KLHL12 – Kelch-like protein 12, Homo sapiens [Q53G59]

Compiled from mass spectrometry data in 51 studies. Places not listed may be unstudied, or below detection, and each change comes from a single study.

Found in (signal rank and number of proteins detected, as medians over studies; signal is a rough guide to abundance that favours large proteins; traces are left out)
- IMR-90 cells | #1400 of 7500 (1 study)
- 2-cell embryo | #2300 of 6100 (1 study)
- WM239A cells | #2700 of 7200 (1 study)
- D283 Med cells | #3100 of 9600 (1 study)
- embryoid bodies | #3900 of 7200 (1 study)
- A-498 cells | #4000 of 7400 (1 study)
- blastocyst | #3500 of 5800 (1 study)
- induced pluripotent stem cells | #4500 of 7800 (5 studies, 3600 to 5100)
- foreskin fibroblasts | #4300 of 7200 (1 study)
- OCI-Ly1 cells | #4600 of 7900 (1 study)
- A549 cells | #4300 of 6200 (3 studies, 3800 to 4900)
- HEK293T cells | #4900 of 8100 (4 studies, 4300 to 6200)
- RKO cells | #4800 of 7000 (1 study)
- NCI-H1568 cells | #4900 of 7200 (1 study)
- melanoma cells | #5000 of 7400 (1 study)
- OV231 cells | #4900 of 7200 (1 study)
- NALM-6 cells | #5300 of 8100 (1 study)
- 1321N1 cells | #6200 of 11000 (1 study)
- HEK293 cells | #6000 of 9800 (2 studies)
- trophectoderm-like cells | #5700 of 8600 (1 study)
- MEL202 R625G-DEG cells | #5500 of 7900 (1 study)
- K562 cells | #5700 of 8100 (1 study)
- HEK293 Flp-In cells | #5800 of 8400 (1 study)
- T-REx-293 cells | #6000 of 8900 (1 study)
- A375 cells | #6100 of 9000 (1 study)
- LS180 cells | #6800 of 11000 (1 study)
- HCT116 cells | #6500 of 9900 (2 studies, 6200 to 6800)
- Huh7 cells | #6700 of 10000 (2 studies, 6400 to 6900)
- SK-MEL-28 cells | #7100 of 11000 (1 study)
- MDA-MB-468 cells | #7200 of 11000 (1 study)
- Merkel cell carcinoma xenograft tumor (Homo sapiens with Mus musculus) | #7300 of 11000 (1 study)

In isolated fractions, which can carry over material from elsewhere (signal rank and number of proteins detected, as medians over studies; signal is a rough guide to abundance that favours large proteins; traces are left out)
- IMR-90 cells, soluble fraction | #1700 of 7100 (1 study)

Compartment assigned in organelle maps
- nucleus (UniProt gives cytoplasmic vesicle and copii-coated vesicle) | NCI-H1975 cells

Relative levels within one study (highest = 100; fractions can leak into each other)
- fractions of HEK293T cells: REEP5-positive ER membrane vesicles 100, microsomes 44, whole 25

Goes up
- EBV infection (4 days) vs uninfected [primary B cells isolated from human peripheral blood and cultured]: 2.2x (n=3)
- covalent PIN1 inhibitor CL71 vs DMSO [cultured human cells]: 1.3x (n=2)
- covalent PIN1 inhibitor CL74 vs DMSO [cultured human cells]: 1.4x (n=2)
- MLN4924 (2 µM, 6 h) vs DMSO [human HEK293T cells]: 1.7x (n=3)
- MLN4924 (2 µM, 24 h) vs DMSO [human HEK293T cells]: 2.4x (n=3)
- iPSC 201B7 vs parental dermal fibroblasts [human induced pluripotent stem cells 201B7 vs human dermal fibroblasts HDF1388 in culture]: 2.4x (n=3)

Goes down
- embryoid body differentiation vs undifferentiated stem cells [embryoid bodies differentiated from human H9 embryonic stem cells vs human H9 embryonic stem cells]: 1.4x (n=3)
- embryoid body differentiation vs undifferentiated stem cells [embryoid bodies differentiated from human HS980 embryonic stem cells vs human HS980 embryonic stem cells]: 1.3x (n=3)
- doxycycline-induced SPG7 E409Q vs uninduced (DMSO) [human HEK cells with inducible His-tagged SPG7]: 1.6x (n=5)
- narciclasine (24 h) vs DMSO [human HMC3 microglial cells]: quantified only in DMSO control (n=3)
- Ngn2-induced neurons (18 days) vs hiPSCs [human hiPSC-derived Ngn2-induced neurons vs human hiPSCs]: 3.4x (n=2)
- day 4 vs day 0 of neuronal differentiation [H9 human embryonic stem cells differentiating into induced neurons by NGN2 induction]: 1.5x (n=2)
- day 10 vs day 0 of neuronal differentiation [H9 human embryonic stem cells differentiating into induced neurons by NGN2 induction]: 1.4x (n=2)
- day 12 vs day 0 of neuronal differentiation [H9 human embryonic stem cells differentiating into induced neurons by NGN2 induction]: 1.6x (n=2)
- day 14 of neuronal induction vs undifferentiated iPSCs [human iPSC-derived cells carrying doxycycline-inducible NGN2, cultured feeder-free]: quantified only in iPSC (n=3)
- iPSC-derived endothelial cells (day 21) vs undifferentiated iPSCs [human iPSC-derived endothelial cells vs human induced pluripotent stem cells]: 2.5x (n=3)
- day 17 of differentiation vs day 0 [human induced pluripotent stem cells differentiated into keratinocytes in culture]: 2.6x (n=5)
- day 7 of neuronal differentiation vs undifferentiated iPSCs [human KOLF2.1J iPSCs differentiated into neurons in culture]: 2.1x (n=5)
- day 10 of neuronal differentiation vs undifferentiated iPSCs [human KOLF2.1J iPSCs differentiated into neurons in culture]: 2.2x (n=5)
- day 14 of neuronal differentiation vs undifferentiated iPSCs [human KOLF2.1J iPSCs differentiated into neurons in culture]: 1.9x (n=5)
- day 21 of neuronal differentiation vs undifferentiated iPSCs [human KOLF2.1J iPSCs differentiated into neurons in culture]: 2.5x (n=5)
- day 4 of differentiation vs day 0 iPSCs [human Ff-I01 iPSCs differentiated into hepatocyte-like cells in 2D culture]: 2x (n=2)
- day 13 of differentiation vs day 0 iPSCs [human Ff-I01 iPSCs differentiated into hepatocyte-like cells in 2D culture]: 1.7x (n=3)
- compound T (48 h) vs DMSO [human LNCaP cells]: 2.8x (n=3)
- E14 (1 µM, 18 h) vs DMSO [human MM.1S multiple myeloma cells]: 2.1x (n=4)
- acidic pH 6.4 vs pH 7.4, both in hypoxia [human SW1222 colorectal cancer cells]: 1.6x (n=3)
- MVA infection (12 h) vs mock-infected (12 h) [PMA-differentiated human THP-1 macrophages]: 3x (n=2)
- MVA infection with cytosine arabinoside (12 h) vs mock-infected (12 h) [PMA-differentiated human THP-1 macrophages]: 2.2x (n=2)
- temozolomide for 3 days vs untreated [human U251 glioblastoma cells under continuous temozolomide treatment]: 1.6x (n=5)
- temozolomide for 6 days vs untreated [human U251 glioblastoma cells under continuous temozolomide treatment]: 2x (n=5)

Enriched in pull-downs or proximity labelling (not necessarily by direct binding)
- 3xFLAG-AMBRA1 pull-down vs 3xFLAG alone, both with pevonedistat [anti-FLAG pull-downs from human BT-16 atypical teratoid rhabdoid tumor cells]: 2.1x (n=5)
- EZH2 pull-down vs IgG control [anti-EZH2 pull-downs from human DIPG007 diffuse midline glioma cells vs anti-IgG control pull-downs from human DIPG007 diffuse midline glioma cells]: quantified only in EZH2 IP (n=3)
- APEX2-ULK1 vs APEX2 alone, both with FIP200 siRNA [APEX2 proximity-labelling streptavidin pull-downs from human HEK293 Flp-In T-REx cells]: 2.3x (n=3)
- ubiquitin pull-down vs empty beads [Strep-Tactin pull-downs from human HEK293T cell lysate]: quantified only in ubiquitin (n=3)
- FOSL1 pull-down vs control IgG [anti-FOSL1 immunoprecipitates from in vitro differentiated human Th17 cells derived from umbilical cord blood naive CD4+ T cells]: quantified only in FOSL1 IP (n=3)